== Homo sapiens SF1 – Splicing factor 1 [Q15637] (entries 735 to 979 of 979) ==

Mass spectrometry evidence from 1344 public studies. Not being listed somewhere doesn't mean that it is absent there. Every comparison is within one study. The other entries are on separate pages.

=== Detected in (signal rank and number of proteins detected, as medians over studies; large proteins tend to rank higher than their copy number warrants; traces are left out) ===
- ileum	no. 1800 of 3500 (1 study)
- NUGC-4 cells	no. 1500 of 2300 (1 study)
- hepatocyte spheroids	no. 1700 of 3200 (3 studies, 1700 to 2100)
- pancreatic β-like cell spheroids	no. 1500 of 2400 (1 study)
- intracellular in epithelial cells (Pseudomonas aeruginosa with Homo sapiens)	no. 2000 of 4200 (1 study)
- uterine fluid	no. 1500 of 2400 (1 study)
- macrophages	no. 1900 of 3600 (2 studies, 1700 to 2000)
- epithelium overlying fibroblastic foci	no. 1600 of 2500 (1 study)
- Tig120 fibroblasts	no. 1900 of 3500 (1 study)
- pleura	no. 2400 of 5500 (1 study)
- cultured breast cell line	no. 2700 of 6900 (1 study)
- SiHa cells (Homo sapiens with Human papillomavirus type 16)	no. 2000 of 3900 (1 study)
- internal thoracic artery endothelial cells	no. 1800 of 3000 (1 study)
- OKF6/TERT1 cells	no. 2100 of 4100 (1 study)
- urothelial tumor cells	no. 2000 of 3700 (1 study)
- 2-cell embryo	no. 2500 of 6100 (1 study)
- high-grade glioma	no. 1900 of 3500 (2 studies, 1500 to 2400)
- SGBS preadipocytes	no. 1700 of 2600 (1 study)
- prefrontal cortex	no. 2400 of 5100 (2 studies, 970 to 3800)
- brown adipocytes	no. 1900 of 3100 (1 study)
- left ventricle	no. 2400 of 5000 (5 studies, 2000 to 3500)
- MAST109 cells	no. 3200 of 8700 (1 study)
- cytotrophoblast progenitor cells	no. 1800 of 2900 (1 study)
- THP-1 macrophages (Homo sapiens with Vaccinia virus)	no. 2900 of 7200 (1 study)
- hippocampus	no. 2400 of 4800 (3 studies, 2200 to 3000)
- carotid atherosclerotic plaque	no. 2300 of 4400 (1 study)
- stratum corneum	no. 2100 of 3500 (1 study)
- Mast97 cells	no. 3200 of 8700 (1 study)
- skin mast cells	no. 1900 of 2900 (1 study)
- neuroepithelial stem cells	no. 2000 of 3200 (1 study)
- liver spheroids	no. 2700 of 5900 (1 study)
- anus	no. 1800 of 2600 (1 study)
- differentiated neurons	no. 2000 of 3200 (1 study)
- coronary artery smooth muscle cells	no. 2100 of 3600 (2 studies, 2000 to 2300)
- KCNR cells	no. 3400 of 8700 (1 study)
- CHLA-266 cells	no. 1900 of 2700 (1 study)
- skeletal muscle	no. 2300 of 3900 (2 studies, 1900 to 2700)
- myocardium	no. 2900 of 6000 (1 study)
- heart	no. 2500 of 4200 (3 studies, 1100 to 2800)
- cerebral cortex	no. 2900 of 5600 (3 studies, 2200 to 3700)
- HFF cells infected with parasites (Toxoplasma gondii with Homo sapiens)	no. 2500 of 4000 (1 study)
- anterior lens capsule	no. 2900 of 5500 (1 study)
- olfactory mucosa	no. 2300 of 3300 (1 study)
- cultured adipocytes	no. 3100 of 6000 (1 study)
- substantia nigra	no. 3000 of 5200 (1 study)
- interventricular septum	no. 3100 of 5400 (1 study)
- vertebra	no. 3300 of 5700 (1 study)
- germinal vesicle oocytes	no. 3500 of 6000 (1 study)
- placenta barrier model	no. 3800 of 7000 (1 study)
- dentate gyrus	no. 3400 of 4900 (1 study)
- skull	no. 3600 of 5100 (1 study)

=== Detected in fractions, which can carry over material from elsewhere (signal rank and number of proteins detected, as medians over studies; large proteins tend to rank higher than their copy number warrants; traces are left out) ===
- HEK293T cells, gel filtration complex fractions	no. 74 of 1500 (1 study)
- Jurkat cells, nucleus	no. 160 of 1900 (1 study)
- KBM-7 cells, chromatin	no. 210 of 3200 (1 study)
- naive pluripotent stem cells, chromatin	no. 290 of 5600 (1 study)
- MDA-MB-231 cells, nucleus	no. 280 of 4600 (1 study)
- U2OS cells, nucleus	no. 230 of 3100 (1 study)
- HEK293 cells, nucleoplasm	no. 260 of 3700 (2 studies, 200 to 310)
- REH cells, nucleus	no. 190 of 1400 (1 study)
- SU-DHL-5 cells, chromatin	no. 290 of 3400 (1 study)
- HAP1 cells, nucleus	no. 280 of 2400 (1 study)
- fibroblasts, nucleus	no. 460 of 6600 (1 study)
- HEK293F cells, nucleus	no. 410 of 5100 (1 study)
- HD-MB03 cells, nucleus	no. 270 of 2200 (1 study)
- fibroblasts, nucleus (Homo sapiens with Murine respirovirus)	no. 540 of 6600 (1 study)
- iPSC-derived cardiac fibroblast matrix, decellularized extracellular matrix	no. 540 of 5700 (1 study)
- HCT116 cells, nucleoli	no. 220 of 970 (1 study)
- HEK293 cells, soluble fraction	no. 540 of 4300 (1 study)
- KG-1a cells, SMA-resistant membranes	no. 430 of 2700 (1 study)
- aorta, heparin cation exchange peak	no. 360 of 1900 (1 study)
- pancreatic cancer cell lines, nucleus	no. 450 of 2800 (1 study)
- kidney organoids, cellular fraction	no. 550 of 4100 (1 study)
- U2OS cells, microtubule-enriched residue	no. 470 of 2800 (1 study)
- HCT116 cells, nucleus	no. 520 of 3100 (4 studies, 430 to 600)
- OE21 cells, culture medium	no. 330 of 1200 (1 study)
- MDA-MB-231 cells, sheddome supernatant	no. 430 of 2100 (1 study)
- K562 cells, NP-40-soluble fraction	no. 700 of 5400 (1 study)
- pancreatic cancer cell lines, cell surface	no. 570 of 3600 (1 study)
- MDS-L cells, nucleus	no. 480 of 2400 (1 study)
- glioblastoma cells, mitochondria-associated membranes	no. 860 of 7500 (1 study)
- fetal cortex cerebroids, soluble ECM fraction	no. 540 of 2800 (1 study)
- brain microvascular endothelial cells, culture medium	no. 430 of 1700 (1 study)
- HL-60 cells, nucleus	no. 380 of 1300 (1 study)
- foreskin fibroblasts, cytoplasm	no. 810 of 5900 (1 study)
- BLaER1 cells, chromatin	no. 740 of 4800 (1 study)
- foreskin fibroblasts, nucleus	no. 710 of 4500 (1 study)
- JEG-3 cells, extracellular vesicles	no. 440 of 1600 (1 study)
- JEG-3 cells, extracellular vesicles (Homo sapiens with Zika virus)	no. 440 of 1600 (1 study)
- HNSCC cell lines, culture medium	no. 630 of 3000 (1 study)
- HEK293 cells, culture medium	no. 580 of 2500 (1 study)
- pancreatic cancer cell lines, culture medium	no. 740 of 4100 (1 study)
- HCT116 cells, cytoplasm	no. 640 of 3000 (2 studies, 570 to 700)
- colorectal cancer cell lines, culture medium	no. 750 of 4100 (1 study)
- kidney organoids, extracellular matrix	no. 730 of 3500 (1 study)
- HEK293F cells, sucrose cushion pellet	no. 570 of 2000 (1 study)
- Man-13 embryonic stem cells, culture medium	no. 610 of 2300 (1 study)
- 16HBE14o- cells, microvesicles	no. 800 of 3800 (1 study)
- HEK293T cells, FUS droplets	no. 650 of 2400 (1 study)
- lung cancer cell lines, culture medium	no. 860 of 4100 (1 study)
- HEK293F cells, cytoplasm	no. 1000 of 5700 (1 study)
- HEK293 cells, Sarkosyl-soluble fraction	no. 770 of 3300 (1 study)
- PANC-1 cells, culture medium	no. 720 of 2800 (1 study)
- PC-3 cells, membranes	no. 940 of 4600 (1 study)
- brain microvascular endothelial cells, extracellular vesicles	no. 750 of 2900 (1 study)
- HCT116 cells, membranes	no. 930 of 3800 (1 study)
- RPE1 cells, chromatin	no. 1000 of 4600 (1 study)
- NCI-H358 cells in decellularized lung scaffold, extracellular matrix extract (Homo sapiens with Rattus norvegicus)	no. 830 of 3000 (1 study)
- MDA-MB-231 cells, membranes	no. 1000 of 4300 (1 study)
- cancer-associated fibroblasts, culture medium	no. 980 of 4100 (1 study)
- LS1034 cells, culture medium	no. 1200 of 5700 (1 study)
- HCT116 cells, mitochondria	no. 800 of 2700 (1 study)
- NGP cells, plasma membrane	no. 1200 of 5500 (1 study)
- HBEC34-KT cells, culture medium	no. 1100 of 5000 (1 study)
- Huh7 cells, cytoplasm	no. 1200 of 5700 (1 study)
- colorectal cancer organoids, culture medium	no. 1000 of 3700 (1 study)
- NCCIT cells, membranes	no. 990 of 3400 (1 study)
- retina, lysis buffer extract	no. 1100 of 4400 (1 study)
- rhabdomyosarcoma cells, membranes	no. 1200 of 4500 (1 study)
- retina, RIPA buffer extract	no. 1300 of 4600 (1 study)

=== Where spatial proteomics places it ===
- nucleus	U2OS cells, NCI-H1568 cells, NCI-H1975 cells, NCI-H2009 cells, NCI-H727 cells, HEK293 cells, SGBS preadipocytes, iNeurons
- nucleosol	HCC827 cells, MCF7 cells, NCI-H322 cells

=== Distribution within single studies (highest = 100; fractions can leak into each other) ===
- haematopoietic and lymphoid cancer cell lines 100, autonomic ganglia cancer cell lines 73, urinary tract cancer cells 66, bone cancer cell lines 65, down to thyroid cancer cells 34
- embryoid bodies 100, induced pluripotent stem cells 88, foreskin fibroblasts 53
- KG-1a cells 100, OCI-AML5 cells 90, OCI-AML2 cells 89, SET-2 cells 88, down to HL-60 cells 39
- KYSE-270 cells 100, SU.86.86 cells 98, COR-L24 cells 64, TT cells 41
- fractions of trophectoderm stem cells: whole 100
- HPAC cells 100, Panc 10.05 cells 25, SW1990 cells 24, PANC-1 cells 24, down to AsPC-1 cells 19
- GIN28 cells 100, GIN8 cells 98, GIN31 cells 67, astrocytes 47
- PANC-1 cells 100, PANC-1 and stellate cell co-culture 84, pancreatic stellate cells 26
- PANC-1 cells 100, PANC-1 and stellate cell co-culture 82, pancreatic stellate cells 30
- fractions of neural stem cells: nucleus 100, whole 55, cytosol 34

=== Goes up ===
- primary human brain astrocytes cultured from healthy cortical tissue | HIV-1 and SARS-CoV-2 co-infection vs mock | 1.5x (n=3)
- human cerebral organoids derived from stem cells | day 43 vs day 0 of differentiation | 1.4x (n=4)
- primary chronic lymphocytic leukemia B cells from peripheral blood of patients, cultured ex vivo | 48 h after BCR stimulation vs before stimulation | 1.6x (n=6)
- human HCT-116 colon cancer cells | CB039 (24 h) vs DMSO | 1.6x (n=4)
- human HCT116 cells | indisulam (24 h) vs DMSO | 1.5x (n=6)
- human HT-29 colorectal adenocarcinoma cells | 50 µM mitragynine (24 h) vs DMSO vehicle | 1.7x (n=5)
- small extracellular vesicles from the supernatant of human iPSC-derived astrocytes | JC polyomavirus infection (day 14) vs mock infection | 1.9x (n=4)
- small extracellular vesicles from the supernatant of human iPSC-derived astrocytes | JC polyomavirus infection (day 21) vs mock infection | 2.1x (n=4)
- small extracellular vesicles from the supernatant of human iPSC-derived astrocytes | JC polyomavirus infection (day 28) vs mock infection | 2.5x (n=4)
- human jejunal enteroids derived from adult stem cells | apical-out suspension culture vs Matrigel culture, both in differentiation medium for 6 days | 2x (n=4)
- left ventricular myocardium of human hearts | HFrEF without right ventricular dysfunction vs non-failing donor hearts | 2.2x (n=10)
- left ventricular myocardium of human hearts | HFrEF with right ventricular dysfunction vs non-failing donor hearts | 2.3x (n=10)
- liver tissue of hepatocellular carcinoma patients | hepatocellular carcinoma tumor vs matched adjacent non-tumor tissue | 1.8x (n=8)
- formalin-fixed paraffin-embedded liver tissue from patients with hepatocellular carcinoma | lymphocyte-rich hepatocellular carcinoma vs adjacent normal tissue | 2.8x (n=13)
- surgically resected lung tissue from lung adenocarcinoma patients | lung adenocarcinoma vs matched adjacent normal lung | 2.1x (n=22)
- culture supernatant of human N/TERT keratinocytes grown on fibronectin | HPV8-E7 wild type vs empty vector | quantified only in HPV8-E7 wt (n=6)
- formalin-fixed paraffin-embedded pancreas tissue from people | acinar cell carcinoma vs normal | 1.6x (n=9)
- formalin-fixed paraffin-embedded pancreas tissue from people | pancreatoblastoma vs normal | 1.7x (n=9)
- formalin-fixed paraffin-embedded soft tissue sarcoma tumours from patients | synovial sarcoma vs undifferentiated pleomorphic sarcoma | 1.7x (n=8)
- formalin-fixed paraffin-embedded testis biopsies from men with azoospermia | Sertoli cell only syndrome vs obstructive azoospermia with normal spermatogenesis | 4.7x (n=9)
- culture supernatant of human THP-1 cells | TNF plus cycloheximide (24 h) vs before treatment | 2.9x (n=4)
- tissue-engineered human veins | reconditioning with whole blood vs decellularized | 1.4x (n=15)

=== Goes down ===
- human A549 lung carcinoma cells (lysate) | actinomycin D + nutlin-3a vs untreated | 2x (n=3)
- brain organoids derived from human induced pluripotent stem cells | prototypic OROV BeAn infection vs mock | 1.7x (n=3)
- brain organoids derived from human induced pluripotent stem cells | novel reassortant OROV infection vs mock | 1.6x (n=3)
- cortical neurons differentiated from human induced pluripotent stem cells vs neural progenitor cells differentiated from human induced pluripotent stem cells | neurons vs neural progenitor cells | 1.6x (n=6)
- 10-week cortical organoids differentiated from human induced pluripotent stem cells vs human induced pluripotent stem cells (UCLiOO017-A-1 line) | cortical organoids (IDMA medium) vs undifferentiated iPSCs | 4x (n=3)
- 10-week cortical organoids differentiated from human induced pluripotent stem cells vs human induced pluripotent stem cells (UCLiOO017-A-1 line) | cortical organoids (BrainPhys medium) vs undifferentiated iPSCs | 7.3x (n=3)
- human neocortex-derived neuroepithelial stem cell cultures | 120 days of differentiation vs undifferentiated stem cells | 2.8x (n=2)
- human HCCLM3 hepatocellular carcinoma cells | TGFB1 (10 ng/mL, 48 h) vs untreated | 1.5x (n=3)
- human induced pluripotent stem cells undergoing hepatogenic differentiation | day 12 of hepatogenic differentiation vs day 0 undifferentiated | 1.9x (n=4)
- human induced pluripotent stem cells undergoing hepatogenic differentiation | day 12 of HC3X differentiation vs day 0 undifferentiated | 2.3x (n=4)
- human induced pluripotent stem cells undergoing hepatogenic differentiation | day 20 of HC3X differentiation vs day 0 undifferentiated | 2.8x (n=4)
- human HL-60 acute myeloid leukemia cells | venetoclax-azacitidine resistant subline vs parental | 1.6x (n=4)
- human hTERT RPE-1 retinal pigment epithelial cells | ionizing radiation-induced senescence vs proliferating cells | 2.2x (n=4)
- NP-40-insoluble fraction of human IMR90 lung fibroblasts | replicative senescent vs proliferative, both ATP-supplemented | 1.5x (n=4)
- induced hepatocytes differentiated from human iPSCs in culture vs human induced pluripotent stem cells | induced hepatocytes vs iPSCs, both control | 1.5x (n=5)
- human hiPSC-derived Ngn2-induced neurons vs human hiPSCs | Ngn2-induced neurons (18 days) vs hiPSCs | 2x (n=2)
- day-12 induced neurons derived from human H9 embryonic stem cells | ATG12 knockout vs wild type | 1.4x (n=3)
- human iPSC-derived NGN2-induced glial-free excitatory neurons (igNeurons) differentiated from iPSCs | 9 days of differentiation vs undifferentiated iPSCs | 1.6x (n=3)
- human iPSC-derived NGN2-induced glial-free excitatory neurons (igNeurons) differentiated from iPSCs | day 40 neurons vs undifferentiated iPSCs | 3.3x (n=3)
- human iPSC-derived cells carrying doxycycline-inducible NGN2, cultured feeder-free | day 7 of neuronal induction vs undifferentiated iPSCs | 1.7x (n=3)
- human iPSC-derived cells carrying doxycycline-inducible NGN2, cultured feeder-free | day 14 of neuronal induction vs undifferentiated iPSCs | 2.2x (n=3)
- human iPSC-derived cardiomyocytes | day 60 vs day 5 of maturation, wild type | 4.7x (n=3)
- human iPSC-derived cardiomyocytes | day 60 vs day 5 of maturation, cTnC D65A mutant | 3.3x (n=3)
- human induced pluripotent stem cells differentiated into keratinocytes in culture | day 17 of differentiation vs day 0 | 1.7x (n=5)
- human KOLF2.1J iPSCs differentiated into neurons in culture | day 7 of neuronal differentiation vs undifferentiated iPSCs | 1.9x (n=5)
- human KOLF2.1J iPSCs differentiated into neurons in culture | day 10 of neuronal differentiation vs undifferentiated iPSCs | 1.6x (n=5)
- human KOLF2.1J iPSCs differentiated into neurons in culture | day 14 of neuronal differentiation vs undifferentiated iPSCs | 2x (n=5)
- human KOLF2.1J iPSCs differentiated into neurons in culture | day 21 of neuronal differentiation vs undifferentiated iPSCs | 2.2x (n=5)
- human KOLF2.1J iPSCs differentiated into neurons in culture | day 28 of neuronal differentiation vs undifferentiated iPSCs | 2.4x (n=5)
- human iPSC-derived (KOLF2.1J) neurons differentiated for 21 days | HSV-1 (MOI 0.1, 5 days) vs mock infection | 1.5x (n=3)
- human iPSC-derived (KOLF2.1J) neurons differentiated for 21 days | HSV-1 (MOI 1, 5 days) vs mock infection | 1.8x (n=3)
- human Ff-I01 iPSCs differentiated into hepatocyte-like cells in 2D culture | day 17 of differentiation vs day 0 iPSCs | 1.6x (n=2)
- human Ff-I01 iPSCs differentiated into hepatocyte-like cells in 2D culture | day 21 of differentiation vs day 0 iPSCs | 1.9x (n=3)
- lysosomes isolated by Lyso-IP from human K562 CRISPRi cells (total lysosomal extract) | ATP6V1E1 knockdown vs non-targeting control | 2.5x (n=3)
- monocyte-derived myeloid cells from healthy human blood donors vs monocytes from healthy human blood donors | M1 macrophages vs monocytes | 1.8x (n=3)
- monocyte-derived myeloid cells from healthy human blood donors vs monocytes from healthy human blood donors | M2 macrophages vs monocytes | 2.1x (n=3)
- human MCF-7 breast cancer cells FACS-sorted from 3D spheroids | co-culture with neural progenitor cells vs spheroids alone | 1.6x (n=4)
- human MDA-MB-231 breast cancer cells | palbociclib (7 days) vs DMSO, in serum-containing medium | 2.2x (n=2)
- human MDA-MB-231 breast cancer cells | palbociclib (7 days) vs DMSO, serum-free medium for the last 24 h | 1.6x (n=3)
- pancreatic cells differentiated in vitro from human embryonic stem cell line HUES8 | day 59 duct-like organoids vs day 13 pancreatic progenitors | 1.3x (n=3)
- human ReNcell neural stem cells differentiated into neurons | day 8 vs day 0 of neuronal induction, 2D culture | 1.5x (n=2)
- human ReNcell neural stem cells differentiated into neurons | day 18 vs day 0 of neuronal induction, 2D culture | 2x (n=2)
- human ReNcell neural stem cells differentiated into neurons | day 3 vs day 0 of neuronal induction, 3D culture | 1.5x (n=2)
- human ReNcell neural stem cells differentiated into neurons | day 8 vs day 0 of neuronal induction, 3D culture | 1.9x (n=2)
- human ReNcell neural stem cells differentiated into neurons | day 18 vs day 0 of neuronal induction, 3D culture | 3.1x (n=2)
- human RPE1 cells arrested in G1 with palbociclib | palbociclib 6 days vs 2 days | 1.4x (n=3)
- human RPE1 cells arrested in G1 with palbociclib | palbociclib alone (enlarged) vs palbociclib plus Torin1 for 6 days | 1.3x (n=3)
- human RPE1 cells arrested in G1 with palbociclib | enlarged cells vs contact-inhibited cells, both in palbociclib for 6 days | 1.4x (n=3)
- FFPE salivary gland tissue from patients | salivary duct carcinoma vs non-tumoral tissue | 7x (n=3)
- PMA-differentiated human THP-1 macrophages vs human THP-1 cells | PMA-differentiated M0 macrophages vs undifferentiated THP-1 monocytes | 1.9x (n=3)
- human WI-38 fibroblast cells | aging vs control | 1.9x

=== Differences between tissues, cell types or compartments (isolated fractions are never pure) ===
- Homo sapiens | embryonal carcinoma cells vs foreskin fibroblasts | 1.6x higher (n=3)
- guanidine-HCl extracts of thoracic aortic aneurysm tissue from patients | anion exchange late peak vs protein extract | quantified only in Protein extract (n=4)
- guanidine-HCl extracts of thoracic aortic aneurysm tissue from patients | heparin cation exchange peak vs protein extract | 7.7x higher (n=4)
- Homo sapiens cultured cells | nucleus vs cytoplasm in mock-infected cells | 2.5x higher (n=4)
- Homo sapiens | embryonic stem cells vs foreskin fibroblasts | 1.6x higher (n=3)
- laser-capture microdissected formalin-fixed lung tissue from humans | epithelium overlying fibroblastic foci vs IPF alveoli | 4.2x higher (n=11)
- laser-capture microdissected formalin-fixed lung tissue from humans | fibroblastic foci vs IPF alveoli | 4.2x higher (n=12)
- Homo sapiens | fibroblasts vs iPSCs | 1.7x lower (n=3)
- Homo sapiens | foreskin fibroblasts vs H9 embryonic stem cells | 1.4x lower (n=3)
- Homo sapiens HEK293F cells | nuclear fraction vs cytoplasmic fraction | 3.3x higher (n=4)
- Homo sapiens iPSC-derived cortical neurons | neurites vs somata, wild-type ZNF804A | 1.7x lower (n=5)
- extracellular vesicles from conditioned medium of human Jurkat cells | 100,000 g pellet vs 10,000 g pellet | 1.6x lower (n=3)
- sorted cells of the IDH1-mutant astrocytoma-derived line LGG275 after growth factor withdrawal | CD44-negative GLAST-negative oligodendrocyte-like cells vs CD44-positive GLAST-positive astrocyte-like cells | 1.8x higher (n=3)
- Homo sapiens | liver sinusoidal endothelial cells vs hepatocytes | 2.4x higher (n=3)
- human neural stem cells | nucleus vs whole cell input | 1.8x higher (n=4)
- human neural stem cells | nucleus vs cytosol | 2.9x higher (n=4)
- Homo sapiens | PC3 vs 22RV1 cells, both vehicle controls in full medium | 1.7x lower (n=2)
- human SW480 colorectal cancer cells | small extracellular vesicles vs cell lysate | quantified only in SW480 lysate (n=3)
- human SW620 colorectal cancer cells | small membrane-bound remnants vs cell lysate | quantified only in SW620 lysate (n=3)

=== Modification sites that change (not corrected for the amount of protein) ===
- K15 acetylation (Q15637): human HAP1 cells | MS-275 (3 µM, 6 h) vs untreated | 1.6x higher (n=3)
- K15 acetylation (Q15637): human HAP1 cells | MS-275 (3 µM, 24 h) vs untreated | 3x higher (n=3)
- K15 acetylation (Q15637): human HAP1 cells | HDAC3 knockout with catalytically inactive HDAC3 vs wild type | 1.3x higher (n=3)
- K15 acetylation (Q15637): human JJN3 multiple myeloma cells | KANSL2 knockout vs wild type | 1.4x higher (n=4)
- K281 acetylation (Q15637): human HAP1 cells | HDAC3 knockout with catalytically inactive HDAC3 vs wild type | 2.7x lower (n=3)
- K293 acetylation (Q15637): human HAP1 cells | HDAC3 knockout with catalytically inactive HDAC3 vs wild type | 2.3x lower (n=3)
- S302 phosphorylation (Q15637): human BL-2 Burkitt lymphoma cells | 30 min anti-IgM stimulation vs unstimulated, both with DMSO solvent | 1.9x higher (n=2)
- S80 phosphorylation (Q15637): human OVCAR5 ovarian cancer cells | cisplatin for 24 h vs untreated, V5 control cells | 2.5x higher (n=4)
- S80 phosphorylation (Q15637): human OVCAR5 ovarian cancer cells | cisplatin for 24 h vs untreated, V5-CT45 cells | 3.7x higher (n=4)
- S80 phosphorylation (Q15637): human skin-derived mast cells cultured from skin | SCF (8 min) vs untreated | 2.4x higher (n=3)
- S80 phosphorylation (Q15637): human skin-derived mast cells cultured from skin | SCF (30 min) vs untreated | 2.1x higher (n=3)
- S80 phosphorylation (Q15637): human skin-derived mast cells cultured from foreskin tissue | SCF (8 min) vs untreated | 2.4x higher (n=3)
- S80 phosphorylation (Q15637): human skin-derived mast cells cultured from foreskin tissue | SCF (30 min) vs untreated | 2.1x higher (n=3)
- S80 phosphorylation (Q15637): human pluripotent stem cells differentiating into cerebral organoids | 8 days vs 0 min of differentiation | 1.4x lower (n=4)
- S80 phosphorylation (Q15637): human SW837 colorectal cancer cells | MRTX1257 (24 h) vs DMSO | 1.7x higher (n=4)
- S80 phosphorylation (Q15637): human SW837 colorectal cancer cells | MRTX1257 (72 h) vs DMSO | 3.7x higher (n=4)
- S80 phosphorylation (Q15637): human U251 glioblastoma cells | 10 µM L41 (72 h) vs untreated | 1.9x higher (n=4)
- S80 and/or S82 phosphorylation (Q15637): human foreskin fibroblast HFF-1 cells | monkeypox virus infection (24 h) vs mock | 2.6x lower (n=5)
- S89 phosphorylation (Q15637): human BT-474 cells | 10% serum (10 min) vs untreated | 14x lower (n=4)
- T26 phosphorylation (Q15637): human retinal pigment epithelial cells | USP7 inhibitor (4 h) vs untreated | 1.4x higher (n=2)
- T26 phosphorylation (Q15637): human retinal pigment epithelial cells | okadaic acid vs untreated | 2.4x higher (n=3)
- T277 phosphorylation (Q15637): human PANC-1 pancreatic carcinoma cells | vvDD-IL2 vaccinia virus infection vs mock | 1.5x lower (n=4)